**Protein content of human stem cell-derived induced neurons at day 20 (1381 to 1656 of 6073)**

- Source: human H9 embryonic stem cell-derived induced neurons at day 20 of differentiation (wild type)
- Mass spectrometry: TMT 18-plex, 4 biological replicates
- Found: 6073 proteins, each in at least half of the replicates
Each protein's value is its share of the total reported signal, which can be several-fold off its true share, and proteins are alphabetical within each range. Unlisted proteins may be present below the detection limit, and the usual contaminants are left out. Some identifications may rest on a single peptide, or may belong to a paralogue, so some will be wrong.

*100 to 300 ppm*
gene	accession	protein name
AARSD1	Q9BTE6	Alanyl-tRNA editing protein Aarsd1
ABAT	P80404	4-aminobutyrate aminotransferase, mitochondrial
ABHD10	Q9NUJ1	Palmitoyl-protein thioesterase ABHD10, mitochondrial
ACAD9	Q9H845	Complex I assembly factor ACAD9, mitochondrial
ACTR1B	P42025	Beta-centractin
AFG2A	Q8NB90	ATPase family gene 2 protein homolog A
AGO2	Q9UKV8	Protein argonaute-2
AGPAT4	Q9NRZ5	1-acyl-sn-glycerol-3-phosphate acyltransferase delta
AK2	P54819	Adenylate kinase 2, mitochondrial
AKR1B1	P15121	Aldo-keto reductase family 1 member B1
ALDH3A2	P51648	Aldehyde dehydrogenase family 3 member A2
ALDH6A1	Q02252	Methylmalonate-semialdehyde/malonate-semialdehyde dehydrogenase [acylating], mitochondrial
ANP32B	Q92688	Acidic leucine-rich nuclear phosphoprotein 32 family member B
AP3D1	O14617	AP-3 complex subunit delta-1
APC	P25054	Adenomatous polyposis coli protein
APMAP	Q9HDC9	Adipocyte plasma membrane-associated protein
APP	P05067	Amyloid-beta precursor protein
ARFIP1	P53367	Arfaptin-1
ARHGAP35	Q9NRY4	Rho GTPase-activating protein 35
ARHGEF12	Q9NZN5	Rho guanine nucleotide exchange factor 12
ARHGEF7	Q14155	Rho guanine nucleotide exchange factor 7
ARID1B	Q8NFD5	AT-rich interactive domain-containing protein 1B
ARL6	Q9H0F7	ADP-ribosylation factor-like protein 6
ARPC1A	Q92747	Actin-related protein 2/3 complex subunit 1A
ASNS	P08243	Asparagine synthetase [glutamine-hydrolyzing]
ATAD2B	Q9ULI0	ATPase family AAA domain-containing protein 2B
ATL1	Q8WXF7	Atlastin-1
ATXN2	Q99700	Ataxin-2
BABAM2	Q9NXR7	BRISC and BRCA1-A complex member 2
BAZ1B	Q9UIG0	Tyrosine-protein kinase BAZ1B
BICD1	Q96G01	Protein bicaudal D homolog 1
BOLA2	Q9H3K6	BolA-like protein 2
BRD3	Q15059	Bromodomain-containing protein 3
BROX	Q5VW32	BRO1 domain-containing protein BROX
BRSK1	Q8TDC3	Serine/threonine-protein kinase BRSK1
CACNA2D2	Q9NY47	Voltage-dependent calcium channel subunit alpha-2/delta-2
CADM1	Q9BY67	Cell adhesion molecule 1
CAND2	O75155	Cullin-associated NEDD8-dissociated protein 2
CD47	Q08722	Leukocyte surface antigen CD47
CHID1	Q9BWS9	Chitinase domain-containing protein 1
CLIP1	P30622	CAP-Gly domain-containing linker protein 1
CLPP	Q16740	ATP-dependent Clp protease proteolytic subunit, mitochondrial
CLUH	O75153	Clustered mitochondria protein homolog
CMAS	Q8NFW8	N-acylneuraminate cytidylyltransferase
CNP	P09543	2',3'-cyclic-nucleotide 3'-phosphodiesterase
CNPY3	Q9BT09	Protein canopy homolog 3
COL6A1	P12109	Collagen alpha-1(VI) chain
COPG2	Q9UBF2	Coatomer subunit gamma-2
COPS2	P61201	COP9 signalosome complex subunit 2
CSK	P41240	Tyrosine-protein kinase CSK
CSNK2A2	P19784	Casein kinase II subunit alpha'
CTNND2	Q9UQB3	Catenin delta-2
CTPS2	Q9NRF8	CTP synthase 2
CTR9	Q6PD62	RNA polymerase-associated protein CTR9 homolog
CYFIP1	Q7L576	Cytoplasmic FMR1-interacting protein 1
CYTH2	Q99418	Cytohesin-2
DAP3	P51398	Small ribosomal subunit protein mS29
DDOST	P39656	Dolichyl-diphosphooligosaccharide--protein glycosyltransferase 48 kDa subunit
DEK	P35659	Protein DEK
DHCR24	Q15392	Delta(24)-sterol reductase
DHX36	Q9H2U1	ATP-dependent DNA/RNA helicase DHX36
DIP2B	Q9P265	Disco-interacting protein 2 homolog B
DIS3	Q9Y2L1	Exosome complex exonuclease RRP44
DMAC2L	Q99766	ATP synthase subunit s, mitochondrial
DNAJB6	O75190	DnaJ homolog subfamily B member 6
DNAJC13	O75165	DnaJ homolog subfamily C member 13
EFNB1	P98172	Ephrin-B1
EIF2AK2	P19525	Interferon-induced, double-stranded RNA-activated protein kinase
EIF2B1	Q14232	Translation initiation factor eIF2B subunit alpha
ELOB	Q15370	Elongin-B
EPB41L5	Q9HCM4	Band 4.1-like protein 5
ERLIN1	O75477	Erlin-1
ESYT1	Q9BSJ8	Extended synaptotagmin-1
ESYT2	A0FGR8	Extended synaptotagmin-2
EXOC6B	Q9Y2D4	Exocyst complex component 6B
EXOC8	Q8IYI6	Exocyst complex component 8
EXOSC10	Q01780	Exosome complex component 10
FBL	P22087	rRNA 2'-O-methyltransferase fibrillarin
FDFT1	P37268	Squalene synthase
FMC1	Q96HJ9	Protein FMC1 homolog
FMNL2	Q96PY5	Formin-like protein 2
FUCA2	Q9BTY2	Plasma alpha-L-fucosidase
GALNT2	Q10471	Polypeptide N-acetylgalactosaminyltransferase 2
GAPVD1	Q14C86	GTPase-activating protein and VPS9 domain-containing protein 1
GBE1	Q04446	1,4-alpha-glucan-branching enzyme
GCDH	Q92947	Glutaryl-CoA dehydrogenase, mitochondrial
GFPT1	Q06210	Glutamine--fructose-6-phosphate aminotransferase [isomerizing] 1
GKAP1	Q5VSY0	G kinase-anchoring protein 1
GLA	P06280	Alpha-galactosidase A
GMPPA	Q96IJ6	Mannose-1-phosphate guanylyltransferase regulatory subunit alpha
GPC2	Q8N158	Glypican-2
GPKOW	Q92917	G-patch domain and KOW motifs-containing protein
GPSM1	Q86YR5	G-protein-signaling modulator 1
GSN	P06396	Gelsolin
HDAC6	Q9UBN7	Protein deacetylase HDAC6
HDGFL3	Q9Y3E1	Hepatoma-derived growth factor-related protein 3
HOOK3	Q86VS8	Protein Hook homolog 3
HSPA13	P48723	Heat shock 70 kDa protein 13
ILK	Q13418	Scaffold protein ILK
INPP4A	Q96PE3	Inositol polyphosphate-4-phosphatase type I A
IPO7	O95373	Importin-7
IWS1	Q96ST2	Protein IWS1 homolog
JAM3	Q9BX67	Junctional adhesion molecule C
KHDRBS2	Q5VWX1	KH domain-containing, RNA-binding, signal transduction-associated protein 2
KIFBP	Q96EK5	KIF-binding protein
KPNA4	O00629	Importin subunit alpha-3
KYAT3	Q6YP21	Kynurenine--oxoglutarate transaminase 3
LAMTOR1	Q6IAA8	Ragulator complex protein LAMTOR1
LAMTOR5	O43504	Ragulator complex protein LAMTOR5
LDB3	O75112	LIM domain-binding protein 3
LIG3	P49916	DNA ligase 3
LMNA	P02545	Prelamin-A/C
LRRC8A	Q8IWT6	Volume-regulated anion channel subunit LRRC8A
LSM8	O95777	U6 snRNA-associated Sm-like protein LSm8
LYPLA2	O95372	Acyl-protein thioesterase 2
LYRM2	Q9NU23	LYR motif-containing protein 2
MAGOHB	Q96A72	Protein mago nashi homolog 2
MAN2B1	O00754	Lysosomal alpha-mannosidase
MAP6	Q96JE9	Microtubule-associated protein 6
MARCKSL1	P49006	MARCKS-related protein
MARK1	Q9P0L2	Serine/threonine-protein kinase MARK1
ME2	P23368	NAD-dependent malic enzyme, mitochondrial
MESD	Q14696	LRP chaperone MESD
MGRN1	O60291	E3 ubiquitin-protein ligase MGRN1
MIA3	Q5JRA6	Transport and Golgi organization protein 1 homolog
MICAL1	Q8TDZ2	[F-actin]-monooxygenase MICAL1
MICAL3	Q7RTP6	[F-actin]-monooxygenase MICAL3
MORC3	Q14149	MORC family CW-type zinc finger protein 3
MRE11	P49959	Double-strand break repair protein MRE11
MRPL11	Q9Y3B7	Large ribosomal subunit protein uL11m
MSH2	P43246	DNA mismatch repair protein Msh2
MSH6	P52701	DNA mismatch repair protein Msh6
MSI2	Q96DH6	RNA-binding protein Musashi homolog 2
MTX2	O75431	Metaxin-2
MYCBP2	O75592	E3 ubiquitin-protein ligase MYCBP2
NAA35	Q5VZE5	N-alpha-acetyltransferase 35, NatC auxiliary subunit
NAPB	Q9H115	Beta-soluble NSF attachment protein
NDUFB10	O96000	NADH dehydrogenase [ubiquinone] 1 beta subcomplex subunit 10
NDUFS2	O75306	NADH dehydrogenase [ubiquinone] iron-sulfur protein 2, mitochondrial
NEDD4L	Q96PU5	E3 ubiquitin-protein ligase NEDD4-like
NIT2	Q9NQR4	Omega-amidase NIT2
NME1	P15531	Nucleoside diphosphate kinase A
NRXN2	Q9P2S2	Neurexin-2
NSFL1C	Q9UNZ2	NSFL1 cofactor p47
NT5DC2	Q9H857	5'-nucleotidase domain-containing protein 2
NUDT2	P50583	Bis(5'-nucleosyl)-tetraphosphatase [asymmetrical]
NUP205	Q92621	Nuclear pore complex protein Nup205
NUP214	P35658	Nuclear pore complex protein Nup214
NUP54	Q7Z3B4	Nucleoporin p54
OPTN	Q96CV9	Optineurin
PAK4	O96013	Serine/threonine-protein kinase PAK 4
PANK4	Q9NVE7	4'-phosphopantetheine phosphatase
PAPSS1	O43252	Bifunctional 3'-phosphoadenosine 5'-phosphosulfate synthase 1
PBRM1	Q86U86	Protein polybromo-1
PCBP3	P57721	Poly(rC)-binding protein 3
PCNA	P12004	Proliferating cell nuclear antigen
PDIA5	Q14554	Protein disulfide-isomerase A5
PEX14	O75381	Peroxisomal membrane protein PEX14
PEX5	P50542	Peroxisomal targeting signal 1 receptor
PFDN6	O15212	Prefoldin subunit 6
PGLS	O95336	6-phosphogluconolactonase
PHLDB1	Q86UU1	Pleckstrin homology-like domain family B member 1
PIP4K2C	Q8TBX8	Phosphatidylinositol 5-phosphate 4-kinase type-2 gamma
PLCD1	P51178	1-phosphatidylinositol 4,5-bisphosphate phosphodiesterase delta-1
PLOD1	Q02809	Procollagen-lysine,2-oxoglutarate 5-dioxygenase 1
POLDIP3	Q9BY77	Polymerase delta-interacting protein 3
PPM1B	O75688	Protein phosphatase 1B
PRKAA1	Q13131	5'-AMP-activated protein kinase catalytic subunit alpha-1
PRKAG1	P54619	5'-AMP-activated protein kinase subunit gamma-1
PRKCB	P05771	Protein kinase C beta type
PRKCE	Q02156	Protein kinase C epsilon type
PRKCI	P41743	Protein kinase C iota type
PRKG1	Q13976	cGMP-dependent protein kinase 1
PRMT1	Q99873	Protein arginine N-methyltransferase 1
PRPF3	O43395	U4/U6 small nuclear ribonucleoprotein Prp3
PRPF31	Q8WWY3	U4/U6 small nuclear ribonucleoprotein Prp31
PRPF40A	O75400	Pre-mRNA-processing factor 40 homolog A
PRPS1	P60891	Ribose-phosphate pyrophosphokinase 1
PSD2	Q9BQI7	PH and SEC7 domain-containing protein 2
PSMA5	P28066	Proteasome subunit alpha type-5
PSMB1	P20618	Proteasome subunit beta type-1
PSMB4	P28070	Proteasome subunit beta type-4
PSMD7	P51665	26S proteasome non-ATPase regulatory subunit 7
PSMD8	P48556	26S proteasome non-ATPase regulatory subunit 8
PTK7	Q13308	Inactive tyrosine-protein kinase 7
PTP4A1	Q93096	Protein tyrosine phosphatase type IVA 1
PURB	Q96QR8	Transcriptional regulator protein Pur-beta
PYCR1	P32322	Pyrroline-5-carboxylate reductase 1, mitochondrial
PYGL	P06737	Glycogen phosphorylase, liver form
RAB15	P59190	Ras-related protein Rab-15
RABGAP1	Q9Y3P9	Rab GTPase-activating protein 1
RAD23B	P54727	UV excision repair protein RAD23 homolog B
RAPGEF6	Q8TEU7	Rap guanine nucleotide exchange factor 6
RBM10	P98175	RNA-binding protein 10
RBM17	Q96I25	Splicing factor 45
RBM22	Q9NW64	Pre-mRNA-splicing factor RBM22
RBM6	P78332	RNA-binding protein 6
REPS1	Q96D71	RalBP1-associated Eps domain-containing protein 1
RIMOC1	A6NDU8	RAB7A-interacting MON1-CCZ1 complex subunit 1
RNPS1	Q15287	RNA-binding protein with serine-rich domain 1
ROBO1	Q9Y6N7	Roundabout homolog 1
RPAP3	Q9H6T3	RNA polymerase II-associated protein 3
RPL27A	P46776	Large ribosomal subunit protein uL15
RPL28	P46779	Large ribosomal subunit protein eL28
RPL30	P62888	Large ribosomal subunit protein eL30
RPL38	P63173	Large ribosomal subunit protein eL38
RPRD1B	Q9NQG5	Regulation of nuclear pre-mRNA domain-containing protein 1B
RPS12	P25398	Small ribosomal subunit protein eS12
RPS15A	P62244	Small ribosomal subunit protein uS8
RPS8	P62241	Small ribosomal subunit protein eS8
RRP1B	Q14684	Ribosomal RNA processing protein 1 homolog B
SAMHD1	Q9Y3Z3	Deoxynucleoside triphosphate triphosphohydrolase SAMHD1
SCG3	Q8WXD2	Secretogranin-3
SCRIB	Q14160	Protein scribble homolog
SEC11A	P67812	Signal peptidase complex catalytic subunit SEC11A
SEC16A	O15027	Protein transport protein Sec16A
SEPTIN5	Q99719	Septin-5
SETD3	Q86TU7	Actin-histidine N-methyltransferase
SH3BP5L	Q7L8J4	SH3 domain-binding protein 5-like
SLC25A11	Q02978	Mitochondrial 2-oxoglutarate/malate carrier protein
SLC25A12	O75746	Electrogenic aspartate/glutamate antiporter SLC25A12, mitochondrial
SLC25A5	P05141	ADP/ATP translocase 2
SLC3A2	P08195	Amino acid transporter heavy chain SLC3A2
SLC44A2	Q8IWA5	Choline transporter-like protein 2
SLC8A2	Q9UPR5	Sodium/calcium exchanger 2
SMARCD2	Q92925	SWI/SNF-related matrix-associated actin-dependent regulator of chromatin subfamily D member 2
SMARCE1	Q969G3	SWI/SNF-related matrix-associated actin-dependent regulator of chromatin subfamily E member 1
SMC2	O95347	Structural maintenance of chromosomes protein 2
SNAP91	O60641	Clathrin coat assembly protein AP180
SORD	Q00796	Sorbitol dehydrogenase
SOS1	Q07889	Son of sevenless homolog 1
SPAG7	O75391	Sperm-associated antigen 7
SRGAP3	O43295	SLIT-ROBO Rho GTPase-activating protein 3
SRPRB	Q9Y5M8	Signal recognition particle receptor subunit beta
STAU1	O95793	Double-stranded RNA-binding protein Staufen homolog 1
STK38	Q15208	Serine/threonine-protein kinase 38
STRBP	Q96SI9	Spermatid perinuclear RNA-binding protein
STRN4	Q9NRL3	Striatin-4
STX7	O15400	Syntaxin-7
SUMO3	P55854	Small ubiquitin-related modifier 3
SV2A	Q7L0J3	Synaptic vesicle glycoprotein 2A
SWAP70	Q9UH65	Switch-associated protein 70
TBCE	Q15813	Tubulin-specific chaperone E
TERF2IP	Q9NYB0	Telomeric repeat-binding factor 2-interacting protein 1
THOC1	Q96FV9	THO complex subunit 1
THSD7A	Q9UPZ6	Thrombospondin type-1 domain-containing protein 7A
TIA1	P31483	Cytotoxic granule associated RNA binding protein TIA1
TMA7	Q9Y2S6	Translation machinery-associated protein 7
TMED10	P49755	Transmembrane emp24 domain-containing protein 10
TPM2	P07951	Tropomyosin beta chain
TRAF3	Q13114	TNF receptor-associated factor 3
TRIP12	Q14669	E3 ubiquitin-protein ligase TRIP12
U2SURP	O15042	U2 snRNP-associated SURP motif-containing protein
UBE2D3	P61077	Ubiquitin-conjugating enzyme E2 D3
UBE2H	P62256	Ubiquitin-conjugating enzyme E2 H
UBE2V1	Q13404	Ubiquitin-conjugating enzyme E2 variant 1
UBLCP1	Q8WVY7	Ubiquitin-like domain-containing CTD phosphatase 1
UBR4	Q5T4S7	E3 ubiquitin-protein ligase UBR4
UFD1	Q92890	Ubiquitin recognition factor in ER-associated degradation protein 1
UNC13B	B1AM27	B1AM27_HUMAN Protein unc-13 homolog B
USP39	Q53GS9	Ubiquitin carboxyl-terminal hydrolase 39
VAV3	Q9UKW4	Guanine nucleotide exchange factor VAV3
VCPIP1	Q96JH7	Deubiquitinating protein VCPIP1
VIRMA	Q69YN4	Protein virilizer homolog
VPS35	Q96QK1	Vacuolar protein sorting-associated protein 35
VWA5A	O00534	von Willebrand factor A domain-containing protein 5A
WAPL	Q7Z5K2	Wings apart-like protein homolog
WDR33	Q9C0J8	pre-mRNA 3' end processing protein WDR33
WDR7	Q9Y4E6	WD repeat-containing protein 7
WRNIP1	Q96S55	ATPase WRNIP1
XPO7	Q9UIA9	Exportin-7
XRN2	Q9H0D6	5'-3' exoribonuclease 2
YTHDC1	J3QR07	J3QR07_HUMAN YTH domain-containing protein 1
ZC3H4	Q9UPT8	Zinc finger CCCH domain-containing protein 4
ZNF207	O43670	BUB3-interacting and GLEBS motif-containing protein ZNF207
ZRANB2	O95218	Zinc finger Ran-binding domain-containing protein 2